Caenorhabditis elegans mrps-2 (Mitochondrial Ribosomal Protein, Small)

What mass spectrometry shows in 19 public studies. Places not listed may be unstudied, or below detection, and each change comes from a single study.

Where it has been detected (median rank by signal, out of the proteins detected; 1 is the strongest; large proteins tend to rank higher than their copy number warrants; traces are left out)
- whole animal [no. 1500 of 5000 (3 studies, 1400 to 1700)]
- larva [no. 1300 of 3300 (1 study)]
- young adult [no. 1900 of 5200 (2 studies, 1700 to 2000)]
- dauer larva [no. 1600 of 3100 (1 study)]
- whole body [no. 2100 of 5100 (5 studies, 1000 to 3200)]
- whole organism [no. 2000 of 4500 (5 studies, 1100 to 2600)]
- gonad [no. 1700 of 2500 (1 study)]

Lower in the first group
- added Sip1 vs no added chaperone [soluble fraction of lysate from non-synchronized hsp-17 deletion Caenorhabditis elegans heated at 37 °C]: 1.8-fold (n=4)

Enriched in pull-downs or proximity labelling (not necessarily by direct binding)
- TurboID::PRG-1 pull-down vs TurboID::PIE-1 3'UTR control [TurboID proximity-labelling pull-downs from adult Caenorhabditis elegans]: 3.2-fold (n=3)